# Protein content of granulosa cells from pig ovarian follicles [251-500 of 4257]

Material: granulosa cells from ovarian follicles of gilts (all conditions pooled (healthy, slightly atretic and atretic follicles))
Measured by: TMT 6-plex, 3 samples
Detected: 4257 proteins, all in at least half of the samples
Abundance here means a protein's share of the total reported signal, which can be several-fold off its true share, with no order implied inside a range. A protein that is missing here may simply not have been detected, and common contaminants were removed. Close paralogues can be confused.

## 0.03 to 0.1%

| symbol | description |
| --- | --- |
| ACADL | Long-chain specific acyl-CoA dehydrogenase, mitochondrial |
| ACADM | Medium-chain specific acyl-CoA dehydrogenase, mitochondrial |
| ACADSB | Uncharacterized protein |
| ACADVL | Uncharacterized protein |
| ACIN1 | Uncharacterized protein |
| AFG3L2 | Uncharacterized protein |
| AHCY | Adenosylhomocysteinase |
| AIFM1 | Uncharacterized protein |
| AKR1A1 | Aldo-keto reductase family 1 member A1 |
| ALDH2 | Aldehyde dehydrogenase, mitochondrial |
| ALDH3A2 | Uncharacterized protein |
| ALDH5A1 | Uncharacterized protein |
| ALDH6A1 | Uncharacterized protein |
| ALDH7A1 | Uncharacterized protein |
| ANXA11 | Annexin |
| ANXA5 | Annexin |
| AP2A1 | Uncharacterized protein |
| APEX1 | DNA-(apurinic or apyrimidinic site) lyase |
| APMAP | Uncharacterized protein |
| APOC3 | Apolipoprotein C-III |
| APOE | Apolipoprotein E |
| ApoER2 | Low density lipoprotein receptor-related protein 8 |
| ARCN1 | Uncharacterized protein |
| ARF1 | ADP-ribosylation factor 1 |
| ARF4 | ADP-ribosylation factor 4 |
| ARF5 | ADP-ribosylation factor 5 |
| ATP5PO | ATP synthase peripheral stalk subunit OSCP, mitochondrial |
| BASP1 | Uncharacterized protein |
| BAZ1B | Uncharacterized protein |
| BCAP31 | Uncharacterized protein |
| BCLAF1 | Uncharacterized protein |
| BMP1 | Metalloendopeptidase |
| C14orf166 | RNA transcription, translation and transport factor protein |
| CAPN1 | Calpain-1 catalytic subunit |
| CAPRIN1 | Uncharacterized protein |
| CAPZB | F-actin-capping protein subunit beta |
| CARKD | ATP-dependent (S)-NAD(P)H-hydrate dehydratase |
| CAT | Catalase |
| CDC37 | CDC37 cell division cycle 37 protein |
| CHCHD3 | MICOS complex subunit |
| CISD2 | Uncharacterized protein |
| COLGALT1 | Glycosyltransferase 25 domain containing 1 |
| COPB1 | Coatomer subunit beta |
| COPG1 | Coatomer subunit gamma |
| COX4I1 | Cytochrome c oxidase subunit 4 isoform 1, mitochondrial |
| COX5B | Cytochrome c oxidase subunit 5B, mitochondrial |
| CRELD1 | Uncharacterized protein |
| CRELD2 | Uncharacterized protein |
| CSDE1 | Uncharacterized protein |
| CTNNA1 | Uncharacterized protein |
| CTNND1 | Uncharacterized protein |
| CYP11A1 | Cholesterol side-chain cleavage enzyme, mitochondrial |
| DARS | Aspartate--tRNA ligase, cytoplasmic |
| DBNL | Uncharacterized protein |
| DCTN1 | Uncharacterized protein |
| DDB1 | Uncharacterized protein |
| DDX21 | Uncharacterized protein |
| DDX23 | Uncharacterized protein |
| DDX39B | Spliceosome RNA helicase DDX39B |
| DDX3X | Uncharacterized protein |
| DECR1 | Uncharacterized protein |
| DHX15 | Uncharacterized protein |
| DLAT | Acetyltransferase component of pyruvate dehydrogenase complex |
| DLD | Dihydrolipoyl dehydrogenase, mitochondrial |
| DLST | Dihydrolipoyllysine-residue succinyltransferase component of 2-oxoglutarate dehydrogenase complex, mitochondrial |
| DNAJA1 | Uncharacterized protein |
| DNAJC3 | Uncharacterized protein |
| EIF2S3 | Eukaryotic translation initiation factor 2 subunit 3 |
| EIF4A3 | Eukaryotic initiation factor 4A-III |
| EIF4G1 | Uncharacterized protein |
| EIF5B | Uncharacterized protein |
| EML4 | Uncharacterized protein |
| ERH | Enhancer of rudimentary homolog |
| ERP29 | Endoplasmic reticulum resident protein 29 |
| ESYT1 | Uncharacterized protein |
| ETFA | Uncharacterized protein |
| F1RGP8 | Uncharacterized protein |
| F1RQJ4 | Uncharacterized protein |
| F1RVD1 | Uncharacterized protein |
| F1SH12 | Uncharacterized protein |
| F1SN33 | Uncharacterized protein |
| F1SUM3 | Uncharacterized protein |
| FAM98B | Uncharacterized protein |
| FH | Fumarate hydratase, mitochondrial |
| FKBP10 | peptidylprolyl isomerase |
| FLOT2 | Uncharacterized protein |
| FMR1 | Uncharacterized protein |
| FUBP1 | Uncharacterized protein |
| FUBP3 | Uncharacterized protein |
| FUS | RNA-binding protein FUS |
| FXR1 | Uncharacterized protein |
| GALNT7 | Polypeptide N-acetylgalactosaminyltransferase |
| GCN1 | Stalled ribosome sensor GCN1 |
| GFPT1 | Uncharacterized protein |
| GNAI2 | Guanine nucleotide-binding protein G(i) subunit alpha-2 |
| GOLIM4 | Uncharacterized protein |
| GSN | Gelsolin |
| GSTA1 | Glutathione S-transferase alpha M14 |
| GSTO1 | Glutathione S-transferase omega-1 |
| H2AFX | Histone H2A |
| H2AFY | Core histone macro-H2A |
| HABP2 | Uncharacterized protein |
| HIST1H1B | Uncharacterized protein |
| HNRNPA0 | Uncharacterized protein |
| HNRNPD | Heterogeneous nuclear ribonucleoprotein D0 |
| HNRNPF | Uncharacterized protein |
| HNRNPUL1 | Uncharacterized protein |
| HP1BP3 | Uncharacterized protein |
| HSPA2 | Uncharacterized protein |
| HSPH1 | Uncharacterized protein |
| I3L5C0 | Uncharacterized protein |
| I3LAI1 | Uncharacterized protein |
| I3LAP8 | Uncharacterized protein |
| I3LR57 | Uncharacterized protein |
| I3LTC0 | Uncharacterized protein |
| IDH1 | Isocitrate dehydrogenase |
| INHA | Inhibin alpha chain |
| IPO5 | Uncharacterized protein |
| ITIH2 | Inter-alpha-trypsin inhibitor heavy chain H2 |
| ITIH4 | Inter-alpha-trypsin inhibitor heavy chain H4 |
| K7GT64 | SWI/SNF related, matrix associated, actin dependent regulator of chromatin, subfamily a, member 4 |
| KARS | Lysine--tRNA ligase |
| KHDRBS1 | Uncharacterized protein |
| KRT19 | Uncharacterized protein |
| LARS | Leucine--tRNA ligase, cytoplasmic |
| LETM1 | Uncharacterized protein |
| LGALS1 | Galectin-1 |
| LMAN1 | Uncharacterized protein |
| LMAN2 | Uncharacterized protein |
| LOC100512448 | Histone H2A |
| LOC100518219 | RuvB-like helicase |
| LOC100524613 | Cytochrome b-c1 complex subunit 2, mitochondrial |
| LOC100622412 | Histone H3 |
| LOC100626015 | Uncharacterized protein |
| LOC100627396 | Fibrinogen gamma chain |
| LOC106504112 | Uncharacterized protein |
| LONP1 | Lon protease homolog, mitochondrial |
| LUC7L2 | LUC7 like 2, pre-mRNA splicing factor |
| MCM2 | DNA helicase |
| MCM5 | DNA replication licensing factor MCM5 |
| MIA3 | Uncharacterized protein |
| MLEC | Uncharacterized protein |
| MTHFD1 | Uncharacterized protein |
| MVP | Uncharacterized protein |
| MYL6 | Myosin light polypeptide 6 |
| MYO6 | Unconventional myosin-VI |
| NASP | Uncharacterized protein |
| NDUFS1 | Uncharacterized protein |
| NDUFV1 | Uncharacterized protein |
| NDUFV3 | NADH dehydrogenase [ubiquinone] flavoprotein 3, mitochondrial |
| nmp-200 | Nuclear matrix protein 200 |
| NOP56 | Uncharacterized protein |
| NPEPPS | Uncharacterized protein |
| NSUN2 | Uncharacterized protein |
| NUCB1 | Uncharacterized protein |
| NUDC | Uncharacterized protein |
| NUP214 | Uncharacterized protein |
| NUP93 | Uncharacterized protein |
| OBSL1 | Uncharacterized protein |
| PA2G4 | Proliferation-associated 2G4 |
| PAPSS2 | Uncharacterized protein |
| PCBP1 | Uncharacterized protein |
| PDCD6IP | Uncharacterized protein |
| PEBP1 | Uncharacterized protein |
| PFKL | 6-phosphofructokinase |
| PFN1 | Profilin |
| PGM1 | Uncharacterized protein |
| PHB | Prohibitin |
| PLOD1 | Uncharacterized protein |
| POLD1 | DNA polymerase |
| PPP2R1A | Serine/threonine-protein phosphatase 2A 65 kDa regulatory subunit A alpha isoform |
| PSIP1 | Uncharacterized protein |
| PSMC2 | Uncharacterized protein |
| PSMC3 | Uncharacterized protein |
| PSMD1 | 26S proteasome non-ATPase regulatory subunit 1 |
| PSMD13 | Uncharacterized protein |
| PSMD3 | Uncharacterized protein |
| PTGES3 | Uncharacterized protein |
| PTMA | Uncharacterized protein |
| RACK1 | Small ribosomal subunit protein RACK1 |
| RAE1 | mRNA export factor |
| RAI14 | Uncharacterized protein |
| RAP1B | Uncharacterized protein |
| RAP2A | Ras-related protein Rap-2a |
| RBM12 | Uncharacterized protein |
| RBM39 | Uncharacterized protein |
| RBM4B | RNA-binding protein 4B |
| RCN2 | Uncharacterized protein |
| RDH11 | Uncharacterized protein |
| RDX | Radixin |
| RNF20 | Uncharacterized protein |
| RNF213 | Uncharacterized protein |
| RNH1 | Ribonuclease inhibitor |
| RPA1 | Uncharacterized protein |
| RPL12 | 60S ribosomal protein L12 |
| RPL13A | Large ribosomal subunit protein uL13 |
| RPL18A | Uncharacterized protein |
| RPL3 | 60S ribosomal protein L3 |
| RPL5 | 60S ribosomal protein L5 |
| RPL9 | Uncharacterized protein |
| RPLP0 | Large ribosomal subunit protein uL10 |
| RPLP2 | 60S acidic ribosomal protein P2 |
| RPS11 | Uncharacterized protein |
| RPS2 | Small ribosomal subunit protein uS5 |
| RPS4X | 40S ribosomal protein S4 |
| RPS6 | 40S ribosomal protein S6 |
| RPS7 | Uncharacterized protein |
| SAFB | Uncharacterized protein |
| SAR1A | Small COPII coat GTPase SAR1A |
| SDHA | Succinate dehydrogenase [ubiquinone] flavoprotein subunit, mitochondrial |
| SDHB | Succinate dehydrogenase [ubiquinone] iron-sulfur subunit, mitochondrial |
| SEC22B | Uncharacterized protein |
| SEC31A | Uncharacterized protein |
| SF3A1 | Splicing factor 3A subunit 1 |
| SF3B2 | Uncharacterized protein |
| SHMT2 | Serine hydroxymethyltransferase |
| SKIV2L2 | Exosome RNA helicase MTR4 |
| SLC25A3 | Uncharacterized protein |
| SLC25A6 | ADP/ATP translocase 3 |
| SMARCA1 | Uncharacterized protein |
| SNRNP70 | Uncharacterized protein |
| SNRPA1 | Uncharacterized protein |
| SNRPB | Small nuclear ribonucleoprotein-associated protein |
| SNX1 | Uncharacterized protein |
| SON | Uncharacterized protein |
| SRRM2 | Uncharacterized protein |
| SRSF1 | Serine/arginine-rich splicing factor 1 |
| SRSF3 | Uncharacterized protein |
| SRSF6 | SFRS6 |
| SSRP1 | Uncharacterized protein |
| ST13 | Uncharacterized protein |
| STIP1 | Uncharacterized protein |
| STMN1 | Stathmin |
| STRAP | Uncharacterized protein |
| SUPT16H | Uncharacterized protein |
| TCERG1 | Uncharacterized protein |
| THBS1 | Uncharacterized protein |
| tkt | Transketolase |
| TMED10 | Uncharacterized protein |
| TTLL12 | Uncharacterized protein |
| TXNL1 | Uncharacterized protein |
| UBA6 | Uncharacterized protein |
| UCHL1 | Ubiquitin carboxyl-terminal hydrolase isozyme L1 |
| UNC45A | Uncharacterized protein |
| UQCRC1 | Uncharacterized protein |
| USP7 | Uncharacterized protein |
| VAPB | Vesicle-associated membrane protein-associated protein B |
| XPO1 | Uncharacterized protein |
| YWHAG | Uncharacterized protein |
| YWHAZ | Uncharacterized protein |